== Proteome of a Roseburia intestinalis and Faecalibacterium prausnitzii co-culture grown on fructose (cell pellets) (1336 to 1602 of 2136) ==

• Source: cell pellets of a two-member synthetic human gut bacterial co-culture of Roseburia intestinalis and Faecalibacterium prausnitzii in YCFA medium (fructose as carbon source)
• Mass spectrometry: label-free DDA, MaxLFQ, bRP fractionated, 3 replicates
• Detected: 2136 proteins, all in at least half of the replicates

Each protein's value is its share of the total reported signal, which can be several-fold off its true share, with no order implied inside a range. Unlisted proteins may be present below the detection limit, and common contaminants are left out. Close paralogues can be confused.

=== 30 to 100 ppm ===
• CS2D02G322900.1
• CS3B02G062900.1.cds1
• dihydroxy-acid dehydratase (EET61011.1) from Marvinbryantia formatexigens
• helix-turn-helix transcriptional regulator (WP_002575858.1) from Faecalibacterium prausnitzii
• hypothetical protein (WP_005922680.1) from Faecalibacterium prausnitzii
• aldo/keto reductase (WP_005928399.1) from Faecalibacterium prausnitzii
• cadmium-translocating P-type ATPase (WP_005928732.1) from Faecalibacterium prausnitzii
• SDR family oxidoreductase (WP_005928852.1) from Faecalibacterium prausnitzii
• L-serine ammonia-lyase, iron-sulfur-dependent, subunit beta (WP_005928993.1) from Faecalibacterium prausnitzii
• 16S rRNA (cytidine(1402)-2'-O)-methyltransferase (WP_005929049.1) from Faecalibacterium prausnitzii
• gamma carbonic anhydrase family protein (WP_005929060.1) from Faecalibacterium prausnitzii
• tRNA uridine-5-carboxymethylaminomethyl(34) synthesis GTPase MnmE (WP_005929161.1) from Faecalibacterium prausnitzii
• tRNA uridine-5-carboxymethylaminomethyl(34) synthesis enzyme MnmG (WP_005929166.1) from Faecalibacterium prausnitzii
• ParA family protein (WP_005929178.1) from Faecalibacterium prausnitzii
• leucine-rich repeat domain-containing protein (WP_005929212.1) from Faecalibacterium prausnitzii
• hypothetical protein (WP_005929216.1) from Faecalibacterium prausnitzii
• hypothetical protein (WP_005929245.1) from Faecalibacterium prausnitzii
• heavy metal-binding domain-containing protein (WP_005929259.1) from Faecalibacterium prausnitzii
• serine O-acetyltransferase (WP_005929282.1) from Faecalibacterium prausnitzii
• ABC transporter permease subunit (WP_005929321.1) from Faecalibacterium prausnitzii
• hypothetical protein (WP_005929448.1) from Faecalibacterium prausnitzii
• glycerophosphodiester phosphodiesterase (WP_005929481.1) from Faecalibacterium prausnitzii
• toxin-antitoxin system antitoxin component (WP_005929550.1) from Faecalibacterium prausnitzii
• hypothetical protein (WP_005929737.1) from Faecalibacterium prausnitzii
• helix-turn-helix transcriptional regulator (WP_005929794.1) from Faecalibacterium prausnitzii
• hypothetical protein (WP_005930001.1) from Faecalibacterium prausnitzii
• PASTA domain-containing protein (WP_005930064.1) from Faecalibacterium prausnitzii
• NADP-dependent isocitrate dehydrogenase (WP_005930182.1) from Faecalibacterium prausnitzii
• serine hydrolase (WP_005930230.1) from Faecalibacterium prausnitzii
• DUF5046 domain-containing protein (WP_005930427.1) from Faecalibacterium prausnitzii
• SAM-dependent DNA methyltransferase (WP_005930633.1) from Faecalibacterium prausnitzii
• Trk system potassium transporter TrkA (WP_005930988.1) from Faecalibacterium prausnitzii
• NAD(+) synthase (WP_005931030.1) from Faecalibacterium prausnitzii
• S-ribosylhomocysteine lyase (WP_005931054.1) from Faecalibacterium prausnitzii
• NAD-dependent epimerase/dehydratase family protein (WP_005931087.1) from Faecalibacterium prausnitzii
• glycosyl transferase (WP_005931105.1) from Faecalibacterium prausnitzii
• hypothetical protein (WP_005931155.1) from Faecalibacterium prausnitzii
• DegV family protein (WP_005931309.1) from Faecalibacterium prausnitzii
• ABC transporter ATP-binding protein (WP_005931348.1) from Faecalibacterium prausnitzii
• tRNA (adenosine(37)-N6)-threonylcarbamoyltransferase complex dimerization subunit type 1 TsaB (WP_005931509.1) from Faecalibacterium prausnitzii
• type II restriction endonuclease NgoMIV (WP_005931608.1) from Faecalibacterium prausnitzii
• ABC transporter permease (WP_005931769.1) from Faecalibacterium prausnitzii
• molybdopterin-guanine dinucleotide biosynthesis protein B (WP_005931907.1) from Faecalibacterium prausnitzii
• SPFH domain-containing protein (WP_005932167.1) from Faecalibacterium prausnitzii
• phosphoribosylglycinamide formyltransferase (WP_005932195.1) from Faecalibacterium prausnitzii
• rRNA pseudouridine synthase (WP_005932211.1) from Faecalibacterium prausnitzii
• acyl carrier protein (WP_005932296.1) from Faecalibacterium prausnitzii
• cell division protein ZapA (WP_005932333.1) from Faecalibacterium prausnitzii
• U32 family peptidase (WP_005932337.1) from Faecalibacterium prausnitzii
• septum formation inhibitor Maf (WP_005932346.1) from Faecalibacterium prausnitzii
• sugar phosphate isomerase/epimerase (WP_005932640.1) from Faecalibacterium prausnitzii
• 23S rRNA (adenine(2503)-C(2))-methyltransferase RlmN (WP_005932700.1) from Faecalibacterium prausnitzii
• glutamate-5-semialdehyde dehydrogenase (WP_005932725.1) from Faecalibacterium prausnitzii
• spermidine/putrescine ABC transporter substrate-binding protein (WP_005932819.1) from Faecalibacterium prausnitzii
• GNAT family N-acetyltransferase (WP_005932854.1) from Faecalibacterium prausnitzii
• endopeptidase La (WP_005932871.1) from Faecalibacterium prausnitzii
• YihA family ribosome biogenesis GTP-binding protein (WP_005932873.1) from Faecalibacterium prausnitzii
• hypothetical protein (WP_005932934.1) from Faecalibacterium prausnitzii
• polyamine aminopropyltransferase (WP_005932970.1) from Faecalibacterium prausnitzii
• aminotransferase class I/II-fold pyridoxal phosphate-dependent enzyme (WP_005932972.1) from Faecalibacterium prausnitzii
• Rpn family recombination-promoting nuclease/putative transposase (WP_005933011.1) from Faecalibacterium prausnitzii
• TlpA family protein disulfide reductase (WP_005933052.1) from Faecalibacterium prausnitzii
• 1,4-alpha-glucan branching protein GlgB (WP_005933102.1) from Faecalibacterium prausnitzii
• transcription repressor NadR (WP_005933106.1) from Faecalibacterium prausnitzii
• ABC transporter ATP-binding protein (WP_005933144.1) from Faecalibacterium prausnitzii
• asparagine synthase B (WP_005933147.1) from Faecalibacterium prausnitzii
• hypothetical protein (WP_005933375.1) from Faecalibacterium prausnitzii
• carbohydrate kinase family protein (WP_005933392.1) from Faecalibacterium prausnitzii
• nucleoside kinase (WP_005933447.1) from Faecalibacterium prausnitzii
• insulinase family protein (WP_005933954.1) from Faecalibacterium prausnitzii
• DNA repair protein RecN (WP_005934201.1) from Faecalibacterium prausnitzii
• TIGR03960 family B12-binding radical SAM protein (WP_005934358.1) from Faecalibacterium prausnitzii
• tRNA (N6-isopentenyl adenosine(37)-C2)-methylthiotransferase MiaB (WP_005934386.1) from Faecalibacterium prausnitzii
• carbohydrate ABC transporter permease (WP_005934426.1) from Faecalibacterium prausnitzii
• ROK family protein (WP_005934432.1) from Faecalibacterium prausnitzii
• RNA methyltransferase (WP_005934478.1) from Faecalibacterium prausnitzii
• glutamine synthetase (WP_005934492.1) from Faecalibacterium prausnitzii
• hypothetical protein (WP_005934522.1) from Faecalibacterium prausnitzii
• Rrf2 family transcriptional regulator (WP_005934524.1) from Faecalibacterium prausnitzii
• DUF262 domain-containing protein (WP_005934594.1) from Faecalibacterium prausnitzii
• hypothetical protein (WP_005934680.1) from Faecalibacterium prausnitzii
• helix-turn-helix domain-containing protein (WP_005934683.1) from Faecalibacterium prausnitzii
• hypothetical protein (WP_005934694.1) from Faecalibacterium prausnitzii
• DNA-3-methyladenine glycosylase I (WP_005934810.1) from Faecalibacterium prausnitzii
• fibronectin/fibrinogen-binding protein (WP_005934925.1) from Faecalibacterium prausnitzii
• glycoside hydrolase family 28 protein (WP_005934946.1) from Faecalibacterium prausnitzii
• glycosyl hydrolase family 88 (WP_005934947.1) from Faecalibacterium prausnitzii
• carboxypeptidase M32 (WP_005935040.1) from Faecalibacterium prausnitzii
• hypothetical protein (WP_005935229.1) from Faecalibacterium prausnitzii
• ATP-binding cassette domain-containing protein (WP_005935238.1) from Faecalibacterium prausnitzii
• methylenetetrahydrofolate--tRNA-(uracil(54)-C(5))-methyltransferase (FADH(2)-oxidizing) TrmFO (WP_005935539.1) from Faecalibacterium prausnitzii
• 4-(cytidine 5'-diphospho)-2-C-methyl-D-erythritol kinase (WP_005935600.1) from Faecalibacterium prausnitzii
• glycogen/starch/alpha-glucan family phosphorylase (WP_005935679.1) from Faecalibacterium prausnitzii
• AAA family ATPase (WP_005936130.1) from Faecalibacterium prausnitzii
• hypothetical protein (WP_005936217.1) from Faecalibacterium prausnitzii
• head protein (WP_005936290.1) from Faecalibacterium prausnitzii
• ABC transporter substrate-binding protein (WP_005936402.1) from Faecalibacterium prausnitzii
• HlyC/CorC family transporter (WP_005936477.1) from Faecalibacterium prausnitzii
• sporulation protein SpoIID (WP_005936481.1) from Faecalibacterium prausnitzii
• CPBP family intramembrane metalloprotease (WP_005936512.1) from Faecalibacterium prausnitzii
• bifunctional homocysteine S-methyltransferase/methylenetetrahydrofolate reductase (WP_005936540.1) from Faecalibacterium prausnitzii
• AAA family ATPase (WP_005936598.1) from Faecalibacterium prausnitzii
• phosphohydrolase (WP_006855174.1) from Roseburia intestinalis
• S41 family peptidase (WP_006855190.1) from Roseburia intestinalis
• patatin family protein (WP_006855347.1) from Roseburia intestinalis
• 3-deoxy-7-phosphoheptulonate synthase (WP_006855357.1) from Roseburia intestinalis
• glycosyl hydrolase family 18 (WP_006855385.1) from Roseburia intestinalis
• 1,4-alpha-glucan branching protein GlgB (WP_006855388.1) from Roseburia intestinalis
• acetolactate synthase small subunit (WP_006855521.1)
• biosynthetic-type acetolactate synthase large subunit (WP_006855522.1) from Roseburia intestinalis
• alpha-galactosidase (WP_006855609.1) from Roseburia intestinalis
• 5-(carboxyamino)imidazole ribonucleotide mutase (WP_006855648.1)
• V-type ATP synthase subunit A (WP_006855664.1) from Roseburia intestinalis
• ABC transporter ATP-binding protein (WP_006855684.1)
• imidazole glycerol phosphate synthase subunit HisF (WP_006855758.1) from Roseburia intestinalis
• DUF4190 domain-containing protein (WP_006855851.1) from Roseburia intestinalis
• cyclomaltodextrinase (WP_006855862.1) from Roseburia intestinalis
• TrkA family potassium uptake protein (WP_006855924.1) from Roseburia intestinalis
• ABC transporter ATP-binding protein (WP_006855928.1) from Roseburia intestinalis
• glutamate 5-kinase (WP_006855958.1) from Roseburia intestinalis
• glutamate-5-semialdehyde dehydrogenase (WP_006855961.1) from Roseburia intestinalis
• cell division protein ZapA (WP_006855967.1) from Roseburia intestinalis
• AIM24 family protein (WP_006856251.1) from Roseburia intestinalis
• alpha-N-arabinofuranosidase (WP_006856389.1) from Roseburia intestinalis
• alpha-N-arabinofuranosidase (WP_006856421.1) from Roseburia intestinalis
• hypothetical protein (WP_006856441.1) from Roseburia intestinalis
• thioether cross-link-forming SCIFF peptide maturase (WP_006856452.1)
• carboxypeptidase M32 (WP_006856508.1) from Roseburia intestinalis
• peptidase T (WP_006856568.1) from Roseburia intestinalis
• stage 0 sporulation family protein (WP_006856580.1) from Roseburia intestinalis
• methyl-accepting chemotaxis protein (WP_006856618.1) from Roseburia intestinalis
• CDP-glucose 4,6-dehydratase (WP_006856637.1) from Roseburia intestinalis
• methyltransferase domain-containing protein (WP_006856641.1) from Roseburia intestinalis
• polysaccharide pyruvyl transferase family protein (WP_006856661.1)
• hypothetical protein (WP_006856673.1) from Roseburia intestinalis
• methyl-accepting chemotaxis protein (WP_006856789.1) from Roseburia intestinalis
• glycosidase (WP_006856800.1) from Roseburia intestinalis
• TrpB-like pyridoxal phosphate-dependent enzyme (WP_006856828.1) from Roseburia intestinalis
• septum formation inhibitor Maf (WP_006856947.1) from Roseburia intestinalis
• NAD(P)/FAD-dependent oxidoreductase (WP_006856949.1) from Roseburia intestinalis
• ABC-F family ATP-binding cassette domain-containing protein (WP_006856953.1) from Roseburia intestinalis
• chorismate synthase (WP_006856981.1) from Roseburia intestinalis
• polyamine aminopropyltransferase (WP_006857017.1) from Roseburia intestinalis
• substrate-binding domain-containing protein (WP_006857026.1)
• biosynthetic-type acetolactate synthase large subunit (WP_006857055.1) from Roseburia intestinalis
• class I SAM-dependent rRNA methyltransferase (WP_006857228.1) from Roseburia intestinalis
• UDP-N-acetylglucosamine 4,6-dehydratase (inverting) (WP_006857359.1)
• flagellar filament capping protein FliD (WP_006857368.1) from Roseburia intestinalis
• tRNA threonylcarbamoyladenosine dehydratase (WP_006857407.1) from Roseburia intestinalis
• DUF4163 domain-containing protein (WP_006857453.1) from Roseburia intestinalis
• hypothetical protein (WP_006857466.1) from Roseburia intestinalis
• chemotaxis response regulator protein-glutamate methylesterase (WP_006857473.1) from Roseburia intestinalis
• flagellar motor switch protein FliM (WP_006857484.1)
• flagellar protein export ATPase FliI (WP_006857495.1) from Roseburia intestinalis
• flagellar brake protein (WP_006857587.1) from Roseburia intestinalis
• thiazole synthase (WP_006857665.1) from Roseburia intestinalis
• fumarate hydratase (WP_006857727.1) from Roseburia intestinalis
• two-component sensor histidine kinase (WP_006857745.1) from Roseburia intestinalis
• response regulator transcription factor (WP_006857746.1) from Roseburia intestinalis
• ATP synthase F1 subunit gamma (WP_006857772.1) from Roseburia intestinalis
• aminotransferase class I/II-fold pyridoxal phosphate-dependent enzyme (WP_006857824.1) from Roseburia intestinalis
• Trk system potassium transporter TrkA (WP_006857869.1) from Roseburia intestinalis
• 50S ribosomal protein L11 methyltransferase (WP_006857927.1) from Roseburia intestinalis
• UDP-N-acetylmuramoyl-L-alanyl-D-glutamate--2,6-diaminopimelate ligase (WP_006857945.1) from Roseburia intestinalis
• hypothetical protein (WP_006857989.1) from Roseburia intestinalis
• hypothetical protein (WP_006858021.1) from Roseburia intestinalis
• cytidine deaminase (WP_006858022.1) from Roseburia intestinalis
• 4Fe-4S binding protein (WP_006858032.1) from Roseburia intestinalis
• flavin reductase (WP_006858173.1) from Roseburia intestinalis
• tetratricopeptide repeat protein (WP_006858200.1) from Roseburia intestinalis
• hypothetical protein (WP_006858257.1) from Roseburia intestinalis
• hypothetical protein (WP_006858322.1) from Roseburia intestinalis
• DUF624 domain-containing protein (WP_006858545.1) from Roseburia intestinalis
• 23S rRNA (guanosine(2251)-2'-O)-methyltransferase RlmB (WP_006858561.1)
• S-methyl-5-thioribose-1-phosphate isomerase (WP_006858603.1) from Roseburia intestinalis
• tRNA (adenosine(37)-N6)-threonylcarbamoyltransferase complex transferase subunit TsaD (WP_006858615.1) from Roseburia intestinalis
• acetolactate synthase small subunit (WP_006858753.1)
• Dabb family protein (WP_006858809.1) from Roseburia intestinalis
• ABC transporter ATP-binding protein (WP_006858830.1) from Roseburia intestinalis
• ABC transporter ATP-binding protein (WP_006858831.1) from Roseburia intestinalis
• hypothetical protein (WP_006858975.1) from Roseburia intestinalis
• alpha-amylase (WP_006858986.1) from Roseburia intestinalis
• 4-alpha-glucanotransferase (WP_006858988.1) from Roseburia intestinalis
• HD domain-containing protein (WP_006859003.1) from Roseburia intestinalis
• DNA gyrase subunit B (WP_006859068.1) from Roseburia intestinalis
• ABC transporter ATP-binding protein (WP_006859077.1) from Roseburia intestinalis
• transcription termination factor Rho (WP_006859132.1)
• zinc metallopeptidase (WP_006859152.1) from Roseburia intestinalis
• methyltransferase domain-containing protein (WP_006859480.1)
• ATP-binding protein (WP_015520465.1) from Roseburia intestinalis
• RpiB/LacA/LacB family sugar-phosphate isomerase (WP_015520692.1) from Roseburia intestinalis
• cell division protein SepF (WP_015520749.1) from Roseburia intestinalis
• preprotein translocase subunit SecE (WP_015521110.1)
• amidophosphoribosyltransferase (WP_015521580.1) from Roseburia intestinalis
• FGGY-family carbohydrate kinase (WP_015521583.1) from Roseburia intestinalis
• phosphoketolase family protein (WP_015522202.1) from Roseburia intestinalis
• bifunctional phosphopantothenoylcysteine decarboxylase/phosphopantothenate--cysteine ligase CoaBC (WP_015559741.1) from Roseburia intestinalis
• nitroreductase family protein (WP_015560000.1) from Roseburia intestinalis
• DUF1015 domain-containing protein (WP_015560062.1) from Roseburia intestinalis
• flagellar biosynthesis protein FlhA (WP_015560458.1)
• V-type ATP synthase subunit B (WP_015561246.1) from Roseburia intestinalis
• lactaldehyde reductase (WP_015561451.1) from Roseburia intestinalis
• DEAD/DEAH box helicase (WP_015561551.1) from Roseburia intestinalis
• alpha-mannosidase (WP_022112291.1) from Roseburia intestinalis
• acetylglutamate kinase (WP_035393210.1) from Faecalibacterium prausnitzii
• tRNA threonylcarbamoyladenosine dehydratase (WP_035393308.1) from Faecalibacterium prausnitzii
• tRNA 2-thiouridine(34) synthase MnmA (WP_035393312.1) from Faecalibacterium prausnitzii
• M15 family metallopeptidase (WP_035393349.1) from Faecalibacterium prausnitzii
• aminoacyl-tRNA hydrolase (WP_035393394.1) from Faecalibacterium prausnitzii
• histidine phosphatase family protein (WP_035393471.1) from Faecalibacterium prausnitzii
• transcriptional regulator (WP_035393594.1) from Faecalibacterium prausnitzii
• DNA polymerase I (WP_035393680.1) from Faecalibacterium prausnitzii
• Zn-dependent alcohol dehydrogenase (WP_035394006.1) from Faecalibacterium prausnitzii
• Stp1/IreP family PP2C-type Ser/Thr phosphatase (WP_035394038.1) from Faecalibacterium prausnitzii
• peptide chain release factor 1 (WP_035394063.1) from Faecalibacterium prausnitzii
• QueT transporter family protein (WP_035394114.1) from Faecalibacterium prausnitzii
• tRNA (cytidine(34)-2'-O)-methyltransferase (WP_035394116.1) from Faecalibacterium prausnitzii
• LCP family protein (WP_035394248.1) from Faecalibacterium prausnitzii
• 23S rRNA (uracil(1939)-C(5))-methyltransferase RlmD (WP_035394343.1) from Faecalibacterium prausnitzii
• TlyA family RNA methyltransferase (WP_035394439.1) from Faecalibacterium prausnitzii
• polysaccharide biosynthesis protein (WP_035394516.1) from Faecalibacterium prausnitzii
• P1 family peptidase (WP_035394880.1) from Faecalibacterium prausnitzii
• ATP-binding domain-containing protein (WP_035394927.1) from Faecalibacterium prausnitzii
• sugar kinase (WP_035395021.1) from Faecalibacterium prausnitzii
• metal-dependent transcriptional regulator (WP_035395062.1) from Faecalibacterium prausnitzii
• hypothetical protein (WP_044998439.1) from Roseburia intestinalis
• phosphoenolpyruvate--protein phosphotransferase (WP_044998454.1) from Roseburia intestinalis
• glycosidase (WP_044998499.1) from Roseburia intestinalis
• aminopeptidase (WP_044998503.1) from Roseburia intestinalis
• Cys-tRNA(Pro) deacylase (WP_044998769.1) from Roseburia intestinalis
• Fe-S-containing hydro-lyase (WP_044999171.1) from Roseburia intestinalis
• DUF4446 family protein (WP_044999180.1) from Roseburia intestinalis
• beta-mannanase (WP_044999186.1) from Roseburia intestinalis
• 3-dehydroquinate synthase (WP_044999409.1) from Roseburia intestinalis
• elongation factor 4 (WP_044999432.1) from Roseburia intestinalis
• phosphomethylpyrimidine synthase ThiC (WP_044999448.1) from Roseburia intestinalis
• DUF177 domain-containing protein (WP_044999450.1) from Roseburia intestinalis
• Asp-tRNA(Asn)/Glu-tRNA(Gln) amidotransferase subunit GatC (WP_044999495.1) from Roseburia intestinalis
• helix-turn-helix transcriptional regulator (WP_050762765.1) from Faecalibacterium prausnitzii
• cell division ATP-binding protein FtsE (WP_082210781.1) from Faecalibacterium prausnitzii
• Cof-type HAD-IIB family hydrolase (WP_097770458.1) from Faecalibacterium prausnitzii
• cyclodeaminase/cyclohydrolase family protein (WP_097770577.1) from Faecalibacterium prausnitzii
• ABC transporter ATP-binding protein (WP_099357178.1) from Faecalibacterium prausnitzii
• glycoside hydrolase family 13 protein (WP_099357214.1) from Faecalibacterium prausnitzii
• M23 family metallopeptidase (WP_099357218.1) from Faecalibacterium prausnitzii
• FAD:protein FMN transferase (WP_099357219.1) from Faecalibacterium prausnitzii
• MazG family protein (WP_099357222.1) from Faecalibacterium prausnitzii
• aldo/keto reductase (WP_099357233.1) from Faecalibacterium prausnitzii
• tRNA (N(6)-L-threonylcarbamoyladenosine(37)-C(2))-methylthiotransferase MtaB (WP_099357234.1) from Faecalibacterium prausnitzii
• histidinol dehydrogenase (WP_099357247.1) from Faecalibacterium prausnitzii
• YgiQ family radical SAM protein (WP_099357290.1) from Faecalibacterium prausnitzii
• TPM domain-containing protein (WP_099357293.1) from Faecalibacterium prausnitzii
• FtsX-like permease family protein (WP_099357296.1) from Faecalibacterium prausnitzii
• DUF1934 domain-containing protein (WP_099357298.1) from Faecalibacterium prausnitzii
• excinuclease ABC subunit UvrA (WP_099357299.1) from Faecalibacterium prausnitzii
• ABC transporter ATP-binding protein (WP_099357309.1) from Faecalibacterium prausnitzii
• insulinase family protein (WP_099357336.1) from Faecalibacterium prausnitzii
• flagellar biosynthesis protein (WP_118597041.1) from Roseburia intestinalis
• glycosyltransferase (WP_134523043.1) from Roseburia intestinalis
• glycoside hydrolase family 65 protein (WP_134523139.1) from Roseburia intestinalis
• type I pullulanase (WP_134523142.1) from Roseburia intestinalis
• leucine-rich repeat protein (WP_134523296.1) from Roseburia intestinalis
• insulinase family protein (WP_134523391.1) from Roseburia intestinalis
• M42 family metallopeptidase (WP_134523399.1) from Roseburia intestinalis
• peptidyl-prolyl cis-trans isomerase (WP_134523425.1) from Roseburia intestinalis
• choloylglycine hydrolase family protein (WP_134523446.1) from Roseburia intestinalis
• ABC transporter ATP-binding protein (WP_163397094.1) from Faecalibacterium prausnitzii